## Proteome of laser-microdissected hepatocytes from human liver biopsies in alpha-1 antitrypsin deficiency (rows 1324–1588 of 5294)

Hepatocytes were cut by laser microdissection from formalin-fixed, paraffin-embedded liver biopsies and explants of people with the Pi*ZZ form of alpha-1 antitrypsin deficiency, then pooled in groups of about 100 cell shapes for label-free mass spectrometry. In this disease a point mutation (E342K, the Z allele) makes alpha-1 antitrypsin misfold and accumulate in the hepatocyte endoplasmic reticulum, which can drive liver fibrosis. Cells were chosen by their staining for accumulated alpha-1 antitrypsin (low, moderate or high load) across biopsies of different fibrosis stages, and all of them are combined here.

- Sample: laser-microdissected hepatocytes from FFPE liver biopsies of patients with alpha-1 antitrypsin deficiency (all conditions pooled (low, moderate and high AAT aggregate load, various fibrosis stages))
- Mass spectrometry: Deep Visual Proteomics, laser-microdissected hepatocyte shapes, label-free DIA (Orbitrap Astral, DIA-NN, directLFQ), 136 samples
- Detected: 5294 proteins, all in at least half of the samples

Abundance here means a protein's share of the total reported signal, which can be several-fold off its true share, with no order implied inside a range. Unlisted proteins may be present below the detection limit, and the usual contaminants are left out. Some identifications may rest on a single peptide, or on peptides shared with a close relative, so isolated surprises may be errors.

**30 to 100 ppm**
AARS2 (Alanine--tRNA ligase, mitochondrial); ABCB10 (ATP-binding cassette sub-family B member 10, mitochondrial); ABCB8 (Mitochondrial potassium channel ATP-binding subunit); ABCE1 (ATP-binding cassette sub-family E member 1); ABCF1 (ATP-binding cassette sub-family F member 1); ACAT2 (Acetyl-CoA acetyltransferase, cytosolic); ACOT8 (Acyl-coenzyme A thioesterase 8); ACOT9 (Acyl-coenzyme A thioesterase 9, mitochondrial); ACP1 (Low molecular weight phosphotyrosine protein phosphatase); ACTG2 (Actin, gamma-enteric smooth muscle); ACTR2 (Actin-related protein 2); ADSS1 (Adenylosuccinate synthetase isozyme 1); AFMID (Kynurenine formamidase); AGPS (Alkyldihydroxyacetonephosphate synthase, peroxisomal); ALG5 (Dolichyl-phosphate beta-glucosyltransferase); AMT (Aminomethyltransferase, mitochondrial); ANP32A (Acidic leucine-rich nuclear phosphoprotein 32 family member A); ANXA9 (Annexin A9); AP1B1 (AP-1 complex subunit beta-1); AP1M1 (AP-1 complex subunit mu-1); API5 (Apoptosis inhibitor 5).
APOA4 (Apolipoprotein A-IV); APOL2 (Apolipoprotein L2); ARF6 (ADP-ribosylation factor 6); ARPC5 (Actin-related protein 2/3 complex subunit 5); ARPC5L (Actin-related protein 2/3 complex subunit 5-like protein); ATP13A1 (Endoplasmic reticulum transmembrane helix translocase); ATP6V1B2 (V-type proton ATPase subunit B, brain isoform); BANF1 (Barrier-to-autointegration factor); BCS1L (Mitochondrial chaperone BCS1); BHLHE41 (Class E basic helix-loop-helix protein 41); BSG (Basigin); BUB3 (Mitotic checkpoint protein BUB3); C1QA (Complement C1q subcomponent subunit A); C4B (Complement C4-B); C4BPA (C4b-binding protein alpha chain); CAPN2 (Calpain-2 catalytic subunit); CARHSP1 (Calcium-regulated heat-stable protein 1); CCS (Copper chaperone for superoxide dismutase); CDC42 (Cell division control protein 42 homolog); CDC42BPB (Serine/threonine-protein kinase MRCK beta); CDC5L (Cell division cycle 5-like protein).
CDH1 (Cadherin-1); CFH (Complement factor H); CHMP7 (Charged multivesicular body protein 7); CLIC1 (Chloride intracellular channel protein 1); CLINT1 (Clathrin interactor 1); CLMN (Calmin); COPS4 (COP9 signalosome complex subunit 4); COQ5 (2-methoxy-6-polyprenyl-1,4-benzoquinol methylase, mitochondrial); COX5A (Cytochrome c oxidase subunit 5A, mitochondrial); CPOX (Oxygen-dependent coproporphyrinogen-III oxidase, mitochondrial); CPPED1 (Serine/threonine-protein phosphatase CPPED1); CREG1 (Protein CREG1); CRYM (Ketimine reductase mu-crystallin); CTSC (Dipeptidyl peptidase 1); CUTA (Protein CutA); CYP4F12 (Cytochrome P450 4F12); DBNL (Drebrin-like protein); DCAF11 (DDB1- and CUL4-associated factor 11); DDX23 (Probable ATP-dependent RNA helicase DDX23); DDX5 (Probable ATP-dependent RNA helicase DDX5); DERA (Deoxyribose-phosphate aldolase).
DHCR24 (Delta(24)-sterol reductase); DNAJA1 (DnaJ homolog subfamily A member 1); DNAJA3 (DnaJ homolog subfamily A member 3, mitochondrial); DNAJB9 (DnaJ homolog subfamily B member 9); DNAJC3 (DnaJ homolog subfamily C member 3); DPM1 (Dolichol-phosphate mannosyltransferase subunit 1); DPP7 (Dipeptidyl peptidase 2); DPP9 (Dipeptidyl peptidase 9); ECPAS (Proteasome adapter and scaffold protein ECM29); EHD4 (EH domain-containing protein 4); EIF2S3/EIF2S3B (Eukaryotic translation initiation factor 2 subunit 3); EIF3E (Eukaryotic translation initiation factor 3 subunit E); EIF3G (Eukaryotic translation initiation factor 3 subunit G); EIF4A3 (Eukaryotic initiation factor 4A-III); ELMOD2 (ELMO domain-containing protein 2); EMC1 (ER membrane protein complex subunit 1); ENPEP (Glutamyl aminopeptidase); EPPK1 (Epiplakin); ERG28 (Ergosterol biosynthetic protein 28 homolog); ERLIN1 (Erlin-1); ERMP1 (Endoplasmic reticulum metallopeptidase 1).
ETHE1 (Persulfide dioxygenase ETHE1, mitochondrial); EXOC3L4 (Exocyst complex component 3-like protein 4); FARSA (Phenylalanine--tRNA ligase alpha subunit); FARSB (Phenylalanine--tRNA ligase beta subunit); FECH (Ferrochelatase, mitochondrial); FKBP11 (Peptidyl-prolyl cis-trans isomerase FKBP11); FN3K (Fructosamine-3-kinase); FUOM (Fucose mutarotase); GCAT (2-amino-3-ketobutyrate coenzyme A ligase, mitochondrial); GCKR (Glucokinase regulatory protein); GGH (Gamma-glutamyl hydrolase); GLO1 (Lactoylglutathione lyase); GLRX5 (Glutaredoxin-related protein 5, mitochondrial); GMPPB (Mannose-1-phosphate guanylyltransferase catalytic subunit beta); GOLGA7 (Golgin subfamily A member 7); GPALPP1 (GPALPP motifs-containing protein 1); GPAM (Glycerol-3-phosphate acyltransferase 1, mitochondrial); GSN (Gelsolin); GSPT1 (Eukaryotic peptide chain release factor GTP-binding subunit ERF3A); GSTZ1 (Maleylacetoacetate isomerase); GTF2I (General transcription factor II-I).
H1-0 (Histone H1.0); H2AC21 (Histone H2A type 2-B); HBS1L (HBS1-like protein); HDHD2 (Haloacid dehalogenase-like hydrolase domain-containing protein 2); HDHD5 (Haloacid dehalogenase-like hydrolase domain-containing 5); HIP1 (Huntingtin-interacting protein 1); HNRNPA0 (Heterogeneous nuclear ribonucleoprotein A0); HNRNPDL (Heterogeneous nuclear ribonucleoprotein D-like); HSPA4L (Heat shock 70 kDa protein 4L); HTRA2 (Serine protease HTRA2, mitochondrial); IAH1 (Isoamyl acetate-hydrolyzing esterase 1 homolog); IGKV3D-11/IGKV3-11 (Immunoglobulin kappa variable 3D-11); IGLL5 (Immunoglobulin lambda-like polypeptide 5); ILVBL (2-hydroxyacyl-CoA lyase 2); INF2 (Inverted formin-2); IPO5 (Importin-5); ITIH1 (Inter-alpha-trypsin inhibitor heavy chain H1); ITIH2 (Inter-alpha-trypsin inhibitor heavy chain H2); KGD4 (Alpha-ketoglutarate dehydrogenase component 4); KIF5B (Kinesin-1 heavy chain); LAMC1 (Laminin subunit gamma-1).
LAMP2 (Lysosome-associated membrane glycoprotein 2); LAMTOR1 (Ragulator complex protein LAMTOR1); LANCL1 (Glutathione S-transferase LANCL1); LCP1 (Plastin-2); LDAH (Lipid droplet-associated hydrolase); LDHB (L-lactate dehydrogenase B chain); LETM1 (Mitochondrial proton/calcium exchanger protein); LRPAP1 (Alpha-2-macroglobulin receptor-associated protein); LRRC59 (Leucine-rich repeat-containing protein 59); MACROD1 (ADP-ribose glycohydrolase MACROD1); MACROH2A2 (Core histone macro-H2A.2); MAGOH/MAGOHB (Protein mago nashi homolog); MINPP1 (Multiple inositol polyphosphate phosphatase 1); MLF2 (Myeloid leukemia factor 2); MMAA (Methylmalonic aciduria type A protein, mitochondrial); MOV10 (Helicase MOV-10); MRC1 (Macrophage mannose receptor 1); MRPL12 (Large ribosomal subunit protein bL12m); MRPS28 (Small ribosomal subunit protein bS1m); MVK (Mevalonate kinase); NALF1 (NALCN channel auxiliary factor 1).
NAP1L4 (Nucleosome assembly protein 1-like 4); NASP (Nuclear autoantigenic sperm protein); NCBP1 (Nuclear cap-binding protein subunit 1); NDUFA5 (NADH dehydrogenase [ubiquinone] 1 alpha subcomplex subunit 5); NDUFB9 (NADH dehydrogenase [ubiquinone] 1 beta subcomplex subunit 9); NEK9 (Serine/threonine-protein kinase Nek9); NHERF2 (Na(+)/H(+) exchange regulatory cofactor NHE-RF2); NID1 (Nidogen-1); NMNAT1 (Nicotinamide/nicotinic acid mononucleotide adenylyltransferase 1); NNMT (Nicotinamide N-methyltransferase); NONO (Non-POU domain-containing octamer-binding protein); NUDT21 (Cleavage and polyadenylation specificity factor subunit 5); NUMA1 (Nuclear mitotic apparatus protein 1); OSBPL8 (Oxysterol-binding protein-related protein 8); OSBPL9 (Oxysterol-binding protein-related protein 9); OSTF1 (Osteoclast-stimulating factor 1); OXSM (3-oxoacyl-[acyl-carrier-protein] synthase, mitochondrial); P4HA1 (Prolyl 4-hydroxylase subunit alpha-1); PAFAH1B2 (Platelet-activating factor acetylhydrolase IB subunit alpha2); PANK4 (4'-phosphopantetheine phosphatase); PARVA (Alpha-parvin).
PCMT1 (Protein-L-isoaspartate(D-aspartate) O-methyltransferase); PDAP1 (28 kDa heat- and acid-stable phosphoprotein); PDCD6 (Programmed cell death protein 6); PDXK (Pyridoxal kinase); PITHD1 (PITH domain-containing protein 1); PKP1 (Plakophilin-1); PLAA (Phospholipase A-2-activating protein); PLG (Plasminogen); PLPBP (Pyridoxal phosphate homeostasis protein); PMVK (Phosphomevalonate kinase); POSTN (Periostin); PRKAR1A (cAMP-dependent protein kinase type I-alpha regulatory subunit); PRKAR2A (cAMP-dependent protein kinase type II-alpha regulatory subunit); PSMB9 (Proteasome subunit beta type-9); PSMD14 (26S proteasome non-ATPase regulatory subunit 14); PTCD3 (Small ribosomal subunit protein mS39); PTGES3 (Prostaglandin E synthase 3); PTPN6 (Tyrosine-protein phosphatase non-receptor type 6); RABGGTA (Geranylgeranyl transferase type-2 subunit alpha); RALY (RNA-binding protein Raly); RAP1GDS1 (Rap1 GTPase-GDP dissociation stimulator 1).
RASAL1 (RasGAP-activating-like protein 1); RBBP4 (Histone-binding protein RBBP4); RBMY1B/RBMY1E/RBMY1D/… (RNA-binding motif protein, Y chromosome, family 1 member B); REXO5 (RNA exonuclease 5); RIGI (Antiviral innate immune response receptor RIG-I); RILP (Rab-interacting lysosomal protein); RMND5A (E3 ubiquitin-protein transferase RMND5A); RPL18A (Large ribosomal subunit protein eL20); RPL23 (Large ribosomal subunit protein uL14); RPL24 (Large ribosomal subunit protein eL24); RPL38 (Large ribosomal subunit protein eL38); RPS11 (Small ribosomal subunit protein uS17); RPS23 (Small ribosomal subunit protein uS12); RPS24 (Small ribosomal subunit protein eS24); RPS6KA3 (Ribosomal protein S6 kinase alpha-3); RTRAF (RNA transcription, translation and transport factor protein); SARS2 (Serine--tRNA ligase, mitochondrial); SBDS (Ribosome maturation protein SBDS); SCARB1 (Scavenger receptor class B member 1); SCFD1 (Sec1 family domain-containing protein 1); SCRN2 (Secernin-2).
SDR9C7 (Short-chain dehydrogenase/reductase family 9C member 7); SDS (L-serine dehydratase/L-threonine deaminase); SEC14L4 (SEC14-like protein 4); SEC61A1 (Protein transport protein Sec61 subunit alpha isoform 1); SEPSECS (O-phosphoseryl-tRNA(Sec) selenium transferase); SERPINA4 (Kallistatin); SERPINA5 (Plasma serine protease inhibitor); SERPINF1 (Pigment epithelium-derived factor); SERPINF2 (Alpha-2-antiplasmin); SFXN5 (Sideroflexin-5); SLC25A42 (Mitochondrial coenzyme A transporter SLC25A42); SLC39A11 (Zinc transporter ZIP11); SLC8A2 (Sodium/calcium exchanger 2); SNRNP40 (U5 small nuclear ribonucleoprotein 40 kDa protein); SNRNP70 (U1 small nuclear ribonucleoprotein 70 kDa); SNRPN (Small nuclear ribonucleoprotein-associated protein N); SNX3 (Sorting nexin-3); SRD5A2 (3-oxo-5-alpha-steroid 4-dehydrogenase 2); SRP68 (Signal recognition particle subunit SRP68); SRP72 (Signal recognition particle subunit SRP72); SRRT (Serrate RNA effector molecule homolog).
SSH3 (Protein phosphatase Slingshot homolog 3); SSRP1 (FACT complex subunit SSRP1); STAU1 (Double-stranded RNA-binding protein Staufen homolog 1); SUPT6H (Transcription elongation factor SPT6); SYPL1 (Synaptophysin-like protein 1); TANGO2 (Transport and Golgi organization protein 2 homolog); TFAM (Transcription factor A, mitochondrial); TFR2 (Transferrin receptor protein 2); THRAP3 (Thyroid hormone receptor-associated protein 3); THUMPD1 (THUMP domain-containing protein 1); TJP2 (Tight junction protein 2); TMED4 (Transmembrane emp24 domain-containing protein 4); TMEM214 (Transmembrane protein 214); TMT1B (Thiol S-methyltransferase TMT1B); TNPO1 (Transportin-1); TNPO3 (Transportin-3); TPP1 (Tripeptidyl-peptidase 1); TRIM23 (E3 ubiquitin-protein ligase TRIM23); TRIM28 (Transcription intermediary factor 1-beta); TTPA (Alpha-tocopherol transfer protein); TUBA4B (Tubulin-like protein alpha-4B).
TXNL1 (Thioredoxin-like protein 1); U2AF2 (Splicing factor U2AF 65 kDa subunit); UBA6 (Ubiquitin-like modifier-activating enzyme 6); UBE2L3 (Ubiquitin-conjugating enzyme E2 L3); UBE2N (Ubiquitin-conjugating enzyme E2 N); UBE3C (Ubiquitin-protein ligase E3C); UGT1A3 (UDP-glucuronosyltransferase 1A3); UQCRQ (Cytochrome b-c1 complex subunit 8); VDAC3 (Non-selective voltage-gated ion channel VDAC3); YWHAH (14-3-3 protein eta); YWHAQ (14-3-3 protein theta); ZC3H11A (Zinc finger CCCH domain-containing protein 11A); ZNF33B (Zinc finger protein 33B).